== Cricetulus griseus I79_006633 (RNA-binding protein 5) ==

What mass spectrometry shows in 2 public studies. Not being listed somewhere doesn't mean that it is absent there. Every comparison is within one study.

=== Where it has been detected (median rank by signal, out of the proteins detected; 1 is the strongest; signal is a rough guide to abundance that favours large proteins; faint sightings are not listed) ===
CHO-K1GS cells  no. 1000 of 4700 (1 study)
CHO-K1 cells  no. 2000 of 5000 (2 studies, 2000 to 2100)

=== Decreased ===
non-antibody-producing CHO-K1GS cells grown in shake-flask culture | stationary phase (168 h) vs exponential growth phase (96 h) | 1.7-fold (n=4)